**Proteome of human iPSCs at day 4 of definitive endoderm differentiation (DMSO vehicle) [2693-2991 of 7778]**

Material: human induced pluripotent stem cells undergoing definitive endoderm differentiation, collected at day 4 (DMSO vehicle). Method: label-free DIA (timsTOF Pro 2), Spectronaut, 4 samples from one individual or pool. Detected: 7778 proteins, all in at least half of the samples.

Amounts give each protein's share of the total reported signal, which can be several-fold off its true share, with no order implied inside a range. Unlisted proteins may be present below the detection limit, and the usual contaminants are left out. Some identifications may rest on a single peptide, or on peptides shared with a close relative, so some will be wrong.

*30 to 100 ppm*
Symbol,Protein name
AASDHPPT,L-aminoadipate-semialdehyde dehydrogenase-phosphopantetheinyl transferase
ABCD1,ATP-binding cassette sub-family D member 1
ABI1,Abl interactor 1
ABI2,Abl interactor 2
ABRAXAS2,BRISC complex subunit Abraxas 2
ACADSB,"Short/branched chain specific acyl-CoA dehydrogenase, mitochondrial"
ACD,Adrenocortical dysplasia protein homolog
ACSS3,"Acyl-CoA synthetase short-chain family member 3, mitochondrial"
ACTR10,Actin-related protein 10
ADO,2-aminoethanethiol dioxygenase
AGFG1,Arf-GAP domain and FG repeat-containing protein 1
AKT1,RAC-alpha serine/threonine-protein kinase
ALAD,Delta-aminolevulinic acid dehydratase
ANKRD17,Ankyrin repeat domain-containing protein 17
AP3D1,AP-3 complex subunit delta-1
APOO,MICOS complex subunit MIC26
APP,Amyloid-beta precursor protein
APPL1,DCC-interacting protein 13-alpha
ARK2N,Protein ARK2N
ARL15,ADP-ribosylation factor-like protein 15
ARMCX3,Armadillo repeat-containing X-linked protein 3
ASPM,Abnormal spindle-like microcephaly-associated protein
ATG4B,Cysteine protease ATG4B
ATL2,Atlastin-2
ATP5F1E,"ATP synthase F(1) complex subunit epsilon, mitochondrial"
ATP6V1G1,V-type proton ATPase subunit G 1
AUP1,Lipid droplet-regulating VLDL assembly factor AUP1
BET1,BET1 homolog
BPNT1,"3'(2'),5'-bisphosphate nucleotidase 1"
C1GALT1,Glycoprotein-N-acetylgalactosamine 3-beta-galactosyltransferase 1
CAMKK2,Calcium/calmodulin-dependent protein kinase kinase 2
CBX2,Chromobox protein homolog 2
CCN1,CCN family member 1
CDK2,Cyclin-dependent kinase 2
CDK9,Cyclin-dependent kinase 9
CEBPZ,CCAAT/enhancer-binding protein zeta
CHD1L,Chromodomain-helicase-DNA-binding protein 1-like
CHERP,Calcium homeostasis endoplasmic reticulum protein
CHMP1B,Charged multivesicular body protein 1b
CHP1,Calcineurin B homologous protein 1
CHURC1,Protein Churchill
CLASRP,CLK4-associating serine/arginine rich protein
CLCN5,H(+)/Cl(-) exchange transporter 5
CNOT3,CCR4-NOT transcription complex subunit 3
CPSF2,Cleavage and polyadenylation specificity factor subunit 2
CRNKL1,Crooked neck-like protein 1
CSNK1A1,Casein kinase I isoform alpha
CTDSPL2,CTD small phosphatase-like protein 2
CTU2,Cytoplasmic tRNA 2-thiolation protein 2
CYRIB,CYFIP-related Rac1 interactor B
DCAF13,DDB1- and CUL4-associated factor 13
DCAF8,DDB1- and CUL4-associated factor 8
DCAKD,Dephospho-CoA kinase domain-containing protein
DCBLD2,"Discoidin, CUB and LCCL domain-containing protein 2"
DDRGK1,DDRGK domain-containing protein 1
DDX20,Probable ATP-dependent RNA helicase DDX20
DDX24,ATP-dependent RNA helicase DDX24
DDX27,Probable ATP-dependent RNA helicase DDX27
DERL2,Derlin-2
DIDO1,Death-inducer obliterator 1
DIMT1,Dimethyladenosine transferase
DLG1,Disks large homolog 1
DNAJB6,DnaJ homolog subfamily B member 6
DNAJC13,DnaJ homolog subfamily C member 13
DNPEP,Aspartyl aminopeptidase
DNPH1,5-hydroxymethyl-dUMP N-hydrolase
DOCK9,Dedicator of cytokinesis protein 9
DPCD,Protein DPCD
DUSP23,Dual specificity protein phosphatase 23
DYNC1I1,Cytoplasmic dynein 1 intermediate chain 1
EHD2,EH domain-containing protein 2
EHMT2,Histone-lysine N-methyltransferase EHMT2
ELMO1,Engulfment and cell motility protein 1
EMC2,ER membrane protein complex subunit 2
EMC4,ER membrane protein complex subunit 4
EMC7,Endoplasmic reticulum membrane protein complex subunit 7
EML1,Echinoderm microtubule-associated protein-like 1
EPN1,Epsin-1
ERG28,Ergosterol biosynthetic protein 28 homolog
ESPL1,Separin
EXOC1,Exocyst complex component 1
EXOC2,Exocyst complex component 2
EXOSC7,Exosome complex component RRP42
EYA3,Protein phosphatase EYA3
FAF2,FAS-associated factor 2
FAH,Fumarylacetoacetase
FAHD2A,"Oxaloacetate tautomerase FAHD2A, mitochondrial"
FAM124A,Protein FAM124A
FAM133B/FAM133A,Protein FAM133B
FAM184A,Protein FAM184A
FAM20B,Glycosaminoglycan xylosylkinase
FASTKD2,"FAST kinase domain-containing protein 2, mitochondrial"
FBXO30,F-box only protein 30
FCF1,rRNA-processing protein FCF1 homolog
FGFR3,Fibroblast growth factor receptor 3
FKBP9,Peptidyl-prolyl cis-trans isomerase FKBP9
FNTA,Protein farnesyltransferase/geranylgeranyltransferase type-1 subunit alpha
FOXK1,Forkhead box protein K1
FST,Follistatin
FZD5,Frizzled-5
GADD45GIP1,Large ribosomal subunit protein mL64
GALK1,Galactokinase
GATD3,"Glutamine amidotransferase-like class 1 domain-containing protein 3, mitochondrial"
GCSH,"Glycine cleavage system H protein, mitochondrial"
GGCX,Vitamin K-dependent gamma-carboxylase
GINS4,DNA replication complex GINS protein SLD5
GMNN,Geminin
GMPR2,GMP reductase 2
GNE,Bifunctional UDP-N-acetylglucosamine 2-epimerase/N-acetylmannosamine kinase
GPN1,GPN-loop GTPase 1
GRB10,Growth factor receptor-bound protein 10
GRIPAP1,GRIP1-associated protein 1
GRK2,Beta-adrenergic receptor kinase 1
GSTK1,Glutathione S-transferase kappa 1
HEATR3,HEAT repeat-containing protein 3
HOOK3,Protein Hook homolog 3
HPF1,Histone PARylation factor 1
IDH3B,"Isocitrate dehydrogenase [NAD] subunit beta, mitochondrial"
IGLON5,IgLON family member 5
IKBIP,Inhibitor of nuclear factor kappa-B kinase-interacting protein
INPP4A,Inositol polyphosphate-4-phosphatase type I A
ITPK1,Inositol-tetrakisphosphate 1-kinase
KGD4,Alpha-ketoglutarate dehydrogenase component 4
KIF13B,Kinesin-like protein KIF13B
KIF1A,Kinesin-like protein KIF1A
KIN,DNA/RNA-binding protein KIN17
KLHL7,Kelch-like protein 7
LARS2,"Leucine--tRNA ligase, mitochondrial"
LEMD2,LEM domain-containing protein 2
LMAN2L,VIP36-like protein
LRWD1,Leucine-rich repeat and WD repeat-containing protein 1
LSR,Lipolysis-stimulated lipoprotein receptor
MAN2C1,Alpha-mannosidase 2C1
MAP7,Ensconsin
MAPK8IP3,C-Jun-amino-terminal kinase-interacting protein 3
MED20,Mediator of RNA polymerase II transcription subunit 20
MED27,Mediator of RNA polymerase II transcription subunit 27
METAP1,Methionine aminopeptidase 1
MFN2,Mitofusin-2
MIPEP,Mitochondrial intermediate peptidase
MORC3,MORC family CW-type zinc finger protein 3
MPG,DNA-3-methyladenine glycosylase
MPI,Mannose-6-phosphate isomerase
MRC2,C-type mannose receptor 2
MRPL24,Large ribosomal subunit protein uL24m
MRPL4,Large ribosomal subunit protein uL4m
MRPL46,Large ribosomal subunit protein mL46
MRPS11,Small ribosomal subunit protein uS11m
MRPS18C,Small ribosomal subunit protein bS18m
MRPS31,Small ribosomal subunit protein mS31
MTARC2,Mitochondrial amidoxime reducing component 2
MTMR2,"Phosphatidylinositol-3,5-bisphosphate 3-phosphatase MTMR2"
MVB12B,Multivesicular body subunit 12B
MYADM,Myeloid-associated differentiation marker
MYCBP,c-Myc-binding protein
NCBP1,Nuclear cap-binding protein subunit 1
NCBP2,Nuclear cap-binding protein subunit 2
NCDN,Neurochondrin
NDC1,Nucleoporin NDC1
NDC80,Kinetochore protein NDC80 homolog
NDRG3,Protein NDRG3
NDUFB11,"NADH dehydrogenase [ubiquinone] 1 beta subcomplex subunit 11, mitochondrial"
NDUFB6,NADH dehydrogenase [ubiquinone] 1 beta subcomplex subunit 6
NEMF,Ribosome quality control complex subunit NEMF
NF1,Neurofibromin
NGDN,Neuroguidin
NLRX1,NLR family member X1
NME4,"Nucleoside diphosphate kinase, mitochondrial"
NME7,Nucleoside diphosphate kinase homolog 7
NNT,"NAD(P) transhydrogenase, mitochondrial"
NOC4L,Nucleolar complex protein 4 homolog
NOSIP,Nitric oxide synthase-interacting protein
NPC1,NPC intracellular cholesterol transporter 1
NRF1,Nuclear respiratory factor 1
NUDCD2,NudC domain-containing protein 2
NUDT16,U8 snoRNA-decapping enzyme
NUP210,Nuclear pore membrane glycoprotein 210
NUP35,Nucleoporin NUP35
OGFOD1,Prolyl 3-hydroxylase OGFOD1
OSGEP,tRNA N6-adenosine threonylcarbamoyltransferase
OXNAD1,Oxidoreductase NAD-binding domain-containing protein 1
PACSIN3,Protein kinase C and casein kinase substrate in neurons protein 3
PAFAH1B2,Platelet-activating factor acetylhydrolase IB subunit alpha2
PAPSS2,Bifunctional 3'-phosphoadenosine 5'-phosphosulfate synthase 2
PARP2,Poly [ADP-ribose] polymerase 2
PC,"Pyruvate carboxylase, mitochondrial"
PDHX,"Pyruvate dehydrogenase protein X component, mitochondrial"
PDLIM4,PDZ and LIM domain protein 4
PHF23,PHD finger protein 23
PIH1D1,PIH1 domain-containing protein 1
PIP4K2C,Phosphatidylinositol 5-phosphate 4-kinase type-2 gamma
PIP5K1A,Phosphatidylinositol 4-phosphate 5-kinase type-1 alpha
PKN1,Serine/threonine-protein kinase N1
PLB1,"Phospholipase B1, membrane-associated"
PLEKHG2,Pleckstrin homology domain-containing family G member 2
PLPBP,Pyridoxal phosphate homeostasis protein
PLSCR1,Phospholipid scramblase 1
PNPT1,"Polyribonucleotide nucleotidyltransferase 1, mitochondrial"
POLE,DNA polymerase epsilon catalytic subunit A
POLR2C,DNA-directed RNA polymerase II subunit RPB3
POLR3F,DNA-directed RNA polymerase III subunit RPC6
PON2,Serum paraoxonase/arylesterase 2
POTEI,POTE ankyrin domain family member I
PPP2R5E,Serine/threonine-protein phosphatase 2A 56 kDa regulatory subunit epsilon isoform
PPP4R3B,Serine/threonine-protein phosphatase 4 regulatory subunit 3B
PRKAR2A,cAMP-dependent protein kinase type II-alpha regulatory subunit
PRKRA,Interferon-inducible double-stranded RNA-dependent protein kinase activator A
PRPF38A,Pre-mRNA-splicing factor 38A
PSMG1,Proteasome assembly chaperone 1
PTPN23,Tyrosine-protein phosphatase non-receptor type 23
PYCR3,Pyrroline-5-carboxylate reductase 3
QNG1,Queuosine 5'-phosphate N-glycosylase/hydrolase
RAB3GAP2,Rab3 GTPase-activating protein non-catalytic subunit
RABAC1,Prenylated Rab acceptor protein 1
RBM26,RNA-binding protein 26
RBM28,RNA-binding protein 28
RCN2,Reticulocalbin-2
RDH13,Retinol dehydrogenase 13
REEP4,Receptor expression-enhancing protein 4
RNF138,E3 ubiquitin-protein ligase RNF138
ROCK2,Rho-associated protein kinase 2
ROMO1,Reactive oxygen species modulator 1
RPP30,Ribonuclease P protein subunit p30
RRAGC,Ras-related GTP-binding protein C
RSPH6A,Radial spoke head protein 6 homolog A
SCML2,Sex comb on midleg-like protein 2
SELENOF,Selenoprotein F
SERINC5,Serine incorporator 5
SGSH,N-sulphoglucosamine sulphohydrolase
SH3BP4,SH3 domain-binding protein 4
SHTN1,Shootin-1
SIDT2,SID1 transmembrane family member 2
SLC25A12,"Electrogenic aspartate/glutamate antiporter SLC25A12, mitochondrial"
SLC5A6,Sodium-dependent multivitamin transporter
SMAD4,Mothers against decapentaplegic homolog 4
SMYD5,Protein-lysine N-trimethyltransferase SMYD5
SNAP29,Synaptosomal-associated protein 29
SNF8,Vacuolar-sorting protein SNF8
SNRNP27,U4/U6.U5 small nuclear ribonucleoprotein 27 kDa protein
SNX12,Sorting nexin-12
SNX4,Sorting nexin-4
SPARC,SPARC
SPART,Spartin
SPECC1L,Cytospin-A
SPMAP2L,Sperm microtubule associated protein 2-like
SPNS1,Protein spinster homolog 1
SPTLC2,Serine palmitoyltransferase 2
SSBP3,Single-stranded DNA-binding protein 3
STRBP,Spermatid perinuclear RNA-binding protein
STX4,Syntaxin-4
STXBP2,Syntaxin-binding protein 2
SYAP1,Synapse-associated protein 1
TARS2,"Threonine--tRNA ligase, mitochondrial"
TAX1BP3,Tax1-binding protein 3
TCAF1,TRPM8 channel-associated factor 1
TCEAL4,Transcription elongation factor A protein-like 4
TCERG1,Transcription elongation regulator 1
TCOF1,Treacle protein
TDRD7,Tudor domain-containing protein 7
TFCP2,Alpha-globin transcription factor CP2
THYN1,Thymocyte nuclear protein 1
TIPRL,TIP41-like protein
TMEM165,Putative divalent cation/proton antiporter TMEM165
TMEM205,Transmembrane protein 205
TMEM258,Dolichyl-diphosphooligosaccharide--protein glycosyltransferase subunit TMEM258
TPD52,Tumor protein D52
TPP1,Tripeptidyl-peptidase 1
TRIM27,Zinc finger protein RFP
TRRAP,Transformation/transcription domain-associated protein
TSFM,"Elongation factor Ts, mitochondrial"
TSG101,Tumor susceptibility gene 101 protein
TTC9C,Tetratricopeptide repeat protein 9C
TUSC3,Dolichyl-diphosphooligosaccharide--protein glycosyltransferase subunit TUSC3
TWF2,Twinfilin-2
TXNIP,Thioredoxin-interacting protein
UBAC2,Ubiquitin-associated domain-containing protein 2
UBE2A,Ubiquitin-conjugating enzyme E2 A
UBE4B,Ubiquitin conjugation factor E4 B
UBR7,Putative E3 ubiquitin-protein ligase UBR7
UPF2,Regulator of nonsense transcripts 2
URB2,Unhealthy ribosome biogenesis protein 2 homolog
USP15,Ubiquitin carboxyl-terminal hydrolase 15
USP8,Ubiquitin carboxyl-terminal hydrolase 8
UTP3,Something about silencing protein 10
VPS33B,Vacuolar protein sorting-associated protein 33B
VRK2,Serine/threonine-protein kinase VRK2
WASF2,Actin-binding protein WASF2
WDFY1,WD repeat and FYVE domain-containing protein 1
WDR44,WD repeat-containing protein 44
WDR46,WD repeat-containing protein 46
WDR6,tRNA (34-2'-O)-methyltransferase regulator WDR6
WDR75,WD repeat-containing protein 75
WNK1,Serine/threonine-protein kinase WNK1
WNK3,Serine/threonine-protein kinase WNK3
WRAP53,Telomerase Cajal body protein 1
XAB2,Pre-mRNA-splicing factor SYF1
YJU2,Splicing factor YJU2
YME1L1,ATP-dependent zinc metalloprotease YME1L1
ZCCHC3,Zinc finger CCHC domain-containing protein 3